# PPP6C (Serine/threonine-protein phosphatase), Macaca fascicularis [A0A2K5UNZ2]

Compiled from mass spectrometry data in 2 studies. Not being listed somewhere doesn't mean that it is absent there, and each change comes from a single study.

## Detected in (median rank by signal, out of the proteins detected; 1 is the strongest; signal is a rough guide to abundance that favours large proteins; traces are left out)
* cerebral cortex: rank 2000 of 5300 (1 study)
* spinal cord: rank 2000 of 5200 (1 study)
* liver: rank 2100 of 4300 (1 study)